**JMJD6 Bifunctional arginine demethylase and lysyl-hydroxylase JMJD6, Sus scrofa [A0A5G2QPW8]**

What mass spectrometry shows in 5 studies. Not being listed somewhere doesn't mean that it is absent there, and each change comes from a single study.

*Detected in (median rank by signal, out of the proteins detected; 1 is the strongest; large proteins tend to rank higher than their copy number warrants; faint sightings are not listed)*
* cecum  no. 1400 of 3500 (1 study)
* proximal colon  no. 1800 of 3500 (1 study)
* granulosa cells  no. 2000 of 3100 (1 study)
* pancreas  no. 3000 of 6000 (1 study)
* anterior pituitary cells  no. 3500 of 6400 (1 study)
* pancreatic ductal organoids  no. 5000 of 8300 (1 study)